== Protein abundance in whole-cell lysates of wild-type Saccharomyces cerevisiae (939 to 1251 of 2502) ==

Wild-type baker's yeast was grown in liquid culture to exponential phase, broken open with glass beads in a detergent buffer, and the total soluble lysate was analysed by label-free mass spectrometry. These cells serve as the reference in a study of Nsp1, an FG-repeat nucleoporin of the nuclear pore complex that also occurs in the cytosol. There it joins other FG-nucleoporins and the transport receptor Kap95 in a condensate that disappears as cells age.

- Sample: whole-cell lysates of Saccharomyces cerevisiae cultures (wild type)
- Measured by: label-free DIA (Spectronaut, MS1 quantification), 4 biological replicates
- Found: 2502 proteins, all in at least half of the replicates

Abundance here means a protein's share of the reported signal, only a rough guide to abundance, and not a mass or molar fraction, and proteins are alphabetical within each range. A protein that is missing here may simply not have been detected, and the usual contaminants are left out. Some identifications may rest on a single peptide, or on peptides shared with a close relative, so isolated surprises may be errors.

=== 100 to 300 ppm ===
- ARE2 – Sterol O-acyltransferase 2
- ARO3 – Phospho-2-dehydro-3-deoxyheptonate aldolase, phenylalanine-inhibited
- ATP4 – ATP synthase subunit 4, mitochondrial
- BMS1 – Ribosome biogenesis protein BMS1
- BRX1 – Ribosome biogenesis protein BRX1
- CCW14 – Covalently-linked cell wall protein 14
- CSR1 – Phosphatidylinositol transfer protein CSR1
- DIS3 – Exosome complex exonuclease DIS3
- ELP3 – Elongator complex protein 3
- EMW1 – Essential for maintenance of the cell wall protein 1
- ERG12 – Mevalonate kinase
- GBP2 – Serine/arginine (SR)-type shuttling mRNA binding protein GBP2
- GIS2 – Zinc finger protein GIS2
- HIS5 – Histidinol-phosphate aminotransferase
- HPT1 – Hypoxanthine-guanine phosphoribosyltransferase
- HRB1 – Serine/arginine (SR)-type shuttling mRNA binding protein HRB1
- INO1 – Inositol-3-phosphate synthase
- MAK21 – Ribosome biogenesis protein MAK21
- MNN1 – Alpha-1,3-mannosyltransferase MNN1
- MRI1 – Methylthioribose-1-phosphate isomerase
- MSC7 – Putative aldehyde dehydrogenase-like protein YHR039C
- NAM7 – ATP-dependent helicase NAM7
- NOT3 – General negative regulator of transcription subunit 3
- NTF2 – Nuclear transport factor 2
- OST2 – Dolichyl-diphosphooligosaccharide--protein glycosyltransferase subunit OST2
- PDC5 – Pyruvate decarboxylase isozyme 2
- PHO81 – Phosphate system positive regulatory protein PHO81
- PNO1 – Pre-rRNA-processing protein PNO1
- PNS1 – Protein PNS1
- PPT1 – Serine/threonine-protein phosphatase T
- PRD1 – Saccharolysin
- PRE10 – Probable proteasome subunit alpha type-7
- PRP6 – Pre-mRNA-splicing factor 6
- PUT2 – Delta-1-pyrroline-5-carboxylate dehydrogenase, mitochondrial
- RCK2 – Serine/threonine-protein kinase RCK2
- RPO31 – DNA-directed RNA polymerase III subunit RPC1
- RSC9 – Chromatin structure-remodeling complex subunit RSC9
- SCJ1 – DnaJ-related protein SCJ1
- SEC17 – Alpha-soluble NSF attachment protein
- SIF2 – SIR4-interacting protein SIF2
- SLA2 – Protein SLA2
- SNF4 – 5'-AMP-activated protein kinase subunit gamma
- TAF5 – SAGA complex/transcription factor TFIID complex subunit TAF5
- TOM20 – Mitochondrial import receptor subunit TOM20
- TOP2 – DNA topoisomerase 2
- YFR006W – Uncharacterized peptidase YFR006W
- YIP3 – Prenylated Rab acceptor 1
- YJU3 – Monoglyceride lipase
- YKL033W-A – Probable pseudouridine-5'-phosphatase YKL033W-A
- YMR196W – Uncharacterized protein YMR196W
- YOL057W – Probable dipeptidyl peptidase 3
- YRA2 – RNA annealing protein YRA2

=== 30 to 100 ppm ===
- AAH1 – Adenine deaminase
- ABF1 – ARS-binding factor 1
- ACH1 – Acetyl-CoA hydrolase
- ADH2 – Alcohol dehydrogenase 2
- AGP1 – General amino acid permease AGP1
- AIM17 – Probable oxidoreductase AIM17
- AIM45 – Probable electron transfer flavoprotein subunit alpha, mitochondrial
- AKL1 – Serine/threonine-protein kinase AKL1
- AKR1 – Palmitoyltransferase AKR1
- ALG12 – Dol-P-Man:Man(7)GlcNAc(2)-PP-Dol alpha-1,6-mannosyltransferase
- APE1 – Vacuolar aminopeptidase 1
- APL2 – AP-1 complex subunit beta-1
- ARG1 – Argininosuccinate synthase
- ARO9 – Aromatic amino acid aminotransferase 2
- ARP9 – Actin-like protein ARP9
- ASG1 – Activator of stress genes 1
- ATG27 – Autophagy-related protein 27
- ATP5 – ATP synthase subunit 5, mitochondrial
- ATP7 – ATP synthase subunit d, mitochondrial
- AYR1 – NADPH-dependent 1-acyldihydroxyacetone phosphate reductase
- BAP2 – Leu/Val/Ile amino-acid permease
- BCH1 – Protein BCH1
- BNA6 – Nicotinate-nucleotide pyrophosphorylase [carboxylating]
- CAJ1 – Protein CAJ1
- CAP2 – F-actin-capping protein subunit beta
- CDC73 – Cell division control protein 73
- CHO2 – Phosphatidylethanolamine N-methyltransferase
- CNA1 – Serine/threonine-protein phosphatase 2B catalytic subunit A1
- CNS1 – Hsp70/Hsp90 co-chaperone CNS1
- COQ5 – 2-methoxy-6-polyprenyl-1,4-benzoquinol methylase, mitochondrial
- CPR3 – Peptidyl-prolyl cis-trans isomerase C, mitochondrial
- CPR5 – Peptidyl-prolyl cis-trans isomerase D
- CRN1 – Coronin-like protein
- CTR9 – RNA polymerase-associated protein CTR9
- CWH43 – Protein CWH43
- DEF1 – RNA polymerase II degradation factor 1
- DFM1 – DER1-like family member protein 1
- DOA1 – Protein DOA1
- DOG2/DOG1 – 2-deoxyglucose-6-phosphate phosphatase 2
- DOM34 – Protein DOM34
- DOT5 – Peroxiredoxin DOT5
- DPH6 – Diphthine--ammonia ligase
- DPL1 – Sphingosine-1-phosphate lyase
- DPP1 – Diacylglycerol pyrophosphate phosphatase 1
- DST1 – Transcription elongation factor S-II
- DUS3 – tRNA-dihydrouridine(47) synthase [NAD(P)(+)]
- ECM14 – Inactive metallocarboxypeptidase ECM14
- ELP2 – Elongator complex protein 2
- EMC2 – ER membrane protein complex subunit 2
- EMP24 – Endosomal protein P24B
- ENV9 – Probable oxidoreductase ENV9
- ERP1 – Protein ERP1
- ERV14 – ER-derived vesicles protein ERV14
- ERV29 – ER-derived vesicles protein ERV29
- ESF1 – Pre-rRNA-processing protein ESF1
- FCY1 – Cytosine deaminase
- FPR4 – FK506-binding protein 4
- FSH1 – Family of serine hydrolases 1
- GAA1 – GPI transamidase component GAA1
- GAD1 – Glutamate decarboxylase
- GAR1 – H/ACA ribonucleoprotein complex subunit GAR1
- GCD14 – tRNA (adenine(58)-N(1))-methyltransferase catalytic subunit TRM61
- GCD7 – Translation initiation factor eIF2B subunit beta
- GCS1 – ADP-ribosylation factor GTPase-activating protein GCS1
- GEA2 – ARF guanine-nucleotide exchange factor 2
- GET4 – Golgi to ER traffic protein 4
- GGC1 – Mitochondrial GTP/GDP carrier protein 1
- GIM5 – Prefoldin subunit 5
- GLO1 – Glyoxalase I
- GNP1 – High-affinity glutamine permease
- GPI16 – GPI transamidase component GPI16
- GRX4 – Monothiol glutaredoxin-4
- HCA4 – ATP-dependent RNA helicase HCA4
- HEM13 – Oxygen-dependent coproporphyrinogen-III oxidase
- HFD1 – Fatty aldehyde dehydrogenase HFD1
- HMG1 – 3-hydroxy-3-methylglutaryl-coenzyme A reductase 1
- HNT1 – Adenosine 5'-monophosphoramidase HNT1
- HSP10 – 10 kDa heat shock protein, mitochondrial
- HSP150 – Cell wall mannoprotein HSP150
- HXT1 – Low-affinity glucose transporter HXT1
- IFA38 – Very-long-chain 3-oxoacyl-CoA reductase
- ILV6 – Acetolactate synthase small subunit, mitochondrial
- ISW1 – ISWI chromatin-remodeling complex ATPase ISW1
- IVY1 – Protein IVY1
- JIP5 – WD repeat-containing protein JIP5
- KAP104 – Importin subunit beta-2
- KEI1 – Inositol phosphorylceramide synthase regulatory subunit KEI1
- KEL3 – Kelch repeat-containing protein 3
- KEX1 – Pheromone-processing carboxypeptidase KEX1
- KGD2 – Dihydrolipoyllysine-residue succinyltransferase component of 2-oxoglutarate dehydrogenase complex, mitochondrial
- KRI1 – Protein KRI1
- KRR1 – KRR1 small subunit processome component
- KSP1 – Serine/threonine-protein kinase KSP1
- KTR7 – Probable mannosyltransferase KTR7
- LEM3 – Phospholipid-transporting ATPase accessory subunit LEM3
- LHP1 – La protein homolog
- LIP1 – Ceramide synthase subunit LIP1
- LYS2 – L-2-aminoadipate reductase
- LYS4 – Homoaconitase, mitochondrial
- MCM4 – DNA replication licensing factor MCM4
- MCM5 – Minichromosome maintenance protein 5
- MDM38 – Mitochondrial distribution and morphology protein 38
- MET12 – Methylenetetrahydrofolate reductase 1
- MEX67 – mRNA export factor MEX67
- MIC60 – MICOS complex subunit MIC60
- MMS21 – E3 SUMO-protein ligase MMS21
- MNN10 – Probable alpha-1,6-mannosyltransferase MNN10
- MPP10 – U3 small nucleolar RNA-associated protein MPP10
- MSN5 – Protein MSN5
- MSS51 – Protein MSS51, mitochondrial
- MYO1 – Myosin-1
- NAB3 – Nuclear polyadenylated RNA-binding protein 3
- NBR9 – Endonuclease NBR9
- NDC1 – Nucleoporin NDC1
- NEO1 – Phospholipid-transporting ATPase NEO1
- NIT3 – Omega-amidase NIT3
- NMD3 – 60S ribosomal export protein NMD3
- NMD5 – Nonsense-mediated mRNA decay protein 5
- NOP53 – Ribosome biogenesis protein NOP53
- NOP9 – Nucleolar protein 9
- NPL6 – Chromatin structure-remodeling complex subunit RSC7
- NSA1 – Ribosome biogenesis protein NSA1
- NTE1 – Lysophospholipase NTE1
- NTH1 – Cytosolic neutral trehalase
- NUC1 – Mitochondrial nuclease
- NUP120 – Nucleoporin NUP120
- NUP133 – Nucleoporin NUP133
- NUP145 – Nucleoporin NUP145
- NUP159 – Nucleoporin NUP159
- NUP192 – Nucleoporin NUP192
- NUP57 – Nucleoporin NUP57
- NUP85 – Nucleoporin NUP85
- ODC1 – Mitochondrial 2-oxodicarboxylate carrier 1
- OM14 – Mitochondrial outer membrane protein OM14
- OSH7 – Oxysterol-binding protein homolog 7
- OSM1 – Fumarate reductase 2
- OXP1 – 5-oxoprolinase
- PAC10 – Prefoldin subunit 3
- PAN1 – Actin cytoskeleton-regulatory complex protein PAN1
- PDX1 – Pyruvate dehydrogenase complex protein X component, mitochondrial
- PEP5 – E3 ubiquitin-protein ligase PEP5
- PFF1 – Vacuolar membrane protease
- PHO11/PHO12 – Acid phosphatase PHO11
- PHS1 – Very-long-chain (3R)-3-hydroxyacyl-CoA dehydratase PHS1
- PMT6 – Dolichyl-phosphate-mannose--protein mannosyltransferase 6
- POB3 – FACT complex subunit POB3
- POM33 – Pore membrane protein of 33 kDa
- PRE2 – Proteasome subunit beta type-5
- PRE3 – Proteasome subunit beta type-1
- PRE7 – Proteasome subunit beta type-6
- PRM15 – Phosphoribomutase
- PRO1 – Glutamate 5-kinase
- PRP28 – Pre-mRNA-splicing ATP-dependent RNA helicase PRP28
- PRS2 – Ribose-phosphate pyrophosphokinase 2
- PTC3 – Protein phosphatase 2C homolog 3
- PTM1 – Membrane protein PTM1
- PYK2 – Pyruvate kinase 2
- RAP1 – DNA-binding protein RAP1
- RCF2 – Respiratory supercomplex factor 2, mitochondrial
- RER1 – Protein RER1
- RET1 – DNA-directed RNA polymerase III subunit RPC2
- ROK1 – ATP-dependent RNA helicase ROK1
- ROT2 – Glucosidase 2 subunit alpha
- RPA34 – DNA-directed RNA polymerase I subunit RPA34
- RPB10 – DNA-directed RNA polymerases I, II, and III subunit RPABC5
- RPC25 – DNA-directed RNA polymerase III subunit RPC8
- RPL31A – Large ribosomal subunit protein eL31A
- RPN14 – 26S proteasome regulatory subunit RPN14
- RPN8 – 26S proteasome regulatory subunit RPN8
- RPS14B – Small ribosomal subunit protein uS11B
- RPS29B – Small ribosomal subunit protein uS14B
- RRP14 – Ribosomal RNA-processing protein 14
- RRP4 – Exosome complex component RRP4
- RRP43 – Exosome complex component RRP43
- RRP6 – Exosome complex exonuclease RRP6
- RSA4 – Ribosome assembly protein 4
- RSC8 – Chromatin structure-remodeling complex protein RSC8
- RSR1 – Ras-related protein RSR1
- RUD3 – GRIP domain-containing protein RUD3
- RVS161 – Reduced viability upon starvation protein 161
- SAP190 – SIT4-associating protein SAP190
- SCW4 – Probable family 17 glucosidase SCW4
- SDH1 – Succinate dehydrogenase [ubiquinone] flavoprotein subunit, mitochondrial
- SEC12 – Guanine nucleotide-exchange factor SEC12
- SEC65 – Signal recognition particle subunit SEC65
- SFA1 – S-(hydroxymethyl)glutathione dehydrogenase
- SFH5 – Phosphatidylinositol transfer protein SFH5
- SHR3 – Secretory component protein SHR3
- SHS1 – Seventh homolog of septin 1
- SIN3 – Transcriptional regulatory protein SIN3
- SIP2/GAL83 – SNF1 protein kinase subunit beta-2
- SIS2 – Phosphopantothenoylcysteine decarboxylase subunit SIS2
- SKI6 – Exosome complex component SKI6
- SMC3 – Structural maintenance of chromosomes protein 3
- SMI1 – Cell wall assembly regulator SMI1
- SMT3 – Ubiquitin-like protein SMT3
- SPA2 – Protein SPA2
- SPB1 – 27S pre-rRNA (guanosine(2922)-2'-O)-methyltransferase
- SPC3 – Signal peptidase complex subunit 3
- SQT1 – Ribosome assembly protein SQT1
- SRP14 – Signal recognition particle subunit SRP14
- SSD1 – Protein SSD1
- SSM4 – ERAD-associated E3 ubiquitin-protein ligase DOA10
- SSO1 – Protein SSO1
- SSP120 – Protein SSP120
- STE23 – A-factor-processing enzyme
- SUB1 – RNA polymerase II transcriptional coactivator SUB1
- SVL3 – Styryl dye vacuolar localization protein 3
- SYP1 – Suppressor of yeast profilin deletion
- TAF6 – SAGA complex/transcription factor TFIID complex subunit TAF6
- TBF1 – Protein TBF1
- TCB1 – Tricalbin-1
- TCD2 – tRNA threonylcarbamoyladenosine dehydratase 2
- TIM23 – Mitochondrial import inner membrane translocase subunit TIM23
- TIM44 – Mitochondrial import inner membrane translocase subunit TIM44
- TMA22 – Translation machinery-associated protein 22
- TOM1 – E3 ubiquitin-protein ligase TOM1
- TOM71 – Protein TOM71
- TPS3 – Trehalose synthase complex regulatory subunit TPS3
- TRE2 – Putative zinc metalloprotease TRE2
- TRF5 – Poly(A) RNA polymerase protein 1
- TRM3 – tRNA (guanosine(18)-2'-O)-methyltransferase
- TRM5 – tRNA (guanine(37)-N(1))-methyltransferase
- TRM8 – tRNA (guanine-N(7)-)-methyltransferase
- TRX1 – Thioredoxin-1
- TRZ1 – Ribonuclease Z
- TSC10 – 3-ketodihydrosphingosine reductase TSC10
- TSR1 – Ribosome biogenesis protein TSR1
- TSR4 – 20S rRNA accumulation protein 4
- TWF1 – Twinfilin-1
- TY1A-H/TY1A-OR/TY1A-PR2/… – Transposon Ty1-H Gag polyprotein
- TYR1 – Prephenate dehydrogenase [NADP(+)]
- TYW1 – S-adenosyl-L-methionine-dependent tRNA 4-demethylwyosine synthase
- UBX4 – UBX domain-containing protein 4
- URB2 – Nucleolar pre-ribosomal-associated protein 2
- USA1 – U1 SNP1-associating protein 1
- UTH1 – Probable secreted beta-glucosidase UTH1
- UTP20 – U3 small nucleolar RNA-associated protein 20
- UTP21 – U3 small nucleolar RNA-associated protein 21
- UTP25 – U3 small nucleolar RNA-associated protein 25
- UTP4 – U3 small nucleolar RNA-associated protein 4
- UTP8 – U3 small nucleolar RNA-associated protein 8
- VMA11 – V-type proton ATPase subunit c'
- VMA3 – V-type proton ATPase subunit c
- VMA8 – V-type proton ATPase subunit D
- VPS13 – Intermembrane lipid transfer protein VPS13
- YBR096W – Probable thioesterase YBR096W
- YCK1 – Casein kinase I homolog 1
- YCK3 – Casein kinase I homolog 3
- YCR016W – Uncharacterized protein YCR016W
- YDL086W – Putative carboxymethylenebutenolidase
- YDL124W – NADPH-dependent alpha-keto amide reductase
- YHI9 – Uncharacterized isomerase YHI9
- YHM2 – Citrate/oxoglutarate carrier protein
- YHR045W – Putative uncharacterized protein YHR045W
- YME1 – Mitochondrial inner membrane i-AAA protease supercomplex subunit YME1
- YMR193C-A – Putative uncharacterized protein YMR193C-A
- YNL115C – Uncharacterized vacuolar membrane protein YNL115C
- YPQ1 – Vacuolar lysine transporter YPQ1
- YPT52 – GTP-binding protein YPT52
- ZEO1 – Protein ZEO1